TCDM_03132, MIF4G domain-containing protein, Trypanosoma cruzi

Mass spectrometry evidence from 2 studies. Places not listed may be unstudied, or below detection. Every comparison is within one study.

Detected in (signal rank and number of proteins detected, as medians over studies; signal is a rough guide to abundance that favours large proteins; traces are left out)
- cultured cells (Trypanosoma cruzi with Rattus norvegicus)	rank 280 of 3100 (1 study)
- cultured cells	rank 970 of 3400 (2 studies, 860 to 1100)

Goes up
- Trypanosoma cruzi Sylvio X10 metacyclic trypomastigotes purified from culture vs Trypanosoma cruzi Sylvio X10 epimastigotes from axenic culture; metacyclic trypomastigotes vs epimastigotes: 1.5-fold (n=4)
- Trypanosoma cruzi Sylvio X10 amastigotes purified from infected H9-C2 cardiomyocyte cultures vs Trypanosoma cruzi Sylvio X10 epimastigotes from axenic culture; amastigotes vs epimastigotes: 3.1-fold (n=4)
- Trypanosoma cruzi Sylvio X10 cell culture-derived trypomastigotes from infected H9-C2 cardiomyocyte cultures vs Trypanosoma cruzi Sylvio X10 epimastigotes from axenic culture; cell-derived trypomastigotes vs epimastigotes: 4.1-fold (n=4)